CG5028-RC (CG5028, isoform A) in Drosophila melanogaster

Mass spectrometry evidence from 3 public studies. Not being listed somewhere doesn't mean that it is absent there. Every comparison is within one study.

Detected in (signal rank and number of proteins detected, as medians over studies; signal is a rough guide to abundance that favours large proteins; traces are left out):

• midgut | #440 of 1400 (1 study)
• S2R+ cells | #850 of 4200 (1 study)
• trachea | #390 of 700 (1 study)

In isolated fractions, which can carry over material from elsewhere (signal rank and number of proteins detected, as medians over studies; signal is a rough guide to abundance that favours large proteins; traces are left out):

• S2 cells, lipid droplets | #1200 of 4100 (1 study)